Title: Escherichia coli dsbE Thiol:disulfide interchange protein DsbE

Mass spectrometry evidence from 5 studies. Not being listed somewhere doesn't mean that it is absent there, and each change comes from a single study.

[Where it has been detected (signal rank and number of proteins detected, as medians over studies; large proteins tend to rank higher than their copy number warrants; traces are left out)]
* cultured cells: no. 1300 of 2200 (4 studies, 720 to 1500)

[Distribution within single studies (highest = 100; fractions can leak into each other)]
* fractions of cultured cells: membrane vesicles, gradient fraction 5 100, membrane vesicles, gradient fraction 4 96, membrane vesicles, gradient fraction 6 91, membranes 80, down to membrane vesicles, gradient fraction 2 41

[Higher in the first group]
* nitroxoline-resistant mutant M7 vs wild type, in Escherichia coli ATCC 25922 grown to early stationary phase in Mueller-Hinton broth: 1.7× (n=4)